## DSBA oxidoreductase (Rmet_5788), Cupriavidus metallidurans

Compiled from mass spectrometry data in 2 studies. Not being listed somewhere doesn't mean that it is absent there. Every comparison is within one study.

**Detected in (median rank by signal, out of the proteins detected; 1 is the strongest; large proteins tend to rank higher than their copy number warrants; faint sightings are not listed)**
* cultured cells; no. 670 of 1900 (2 studies, 520 to 830)

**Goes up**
* copper (24 h) vs untreated — Cupriavidus metallidurans CH34 cells in mineral water — 3.2× (n=3)
* copper (5 days) vs untreated — Cupriavidus metallidurans CH34 cells in mineral water — 2.6× (n=3)
* copper ions (2 days) vs untreated — Cupriavidus metallidurans CH34 cells in mineral water — 5.7× (n=3)
* copper ions (3 days) vs untreated — Cupriavidus metallidurans CH34 cells in mineral water — 7.4× (n=3)
* copper ions (4 days) vs untreated — Cupriavidus metallidurans CH34 cells in mineral water — 15× (n=3)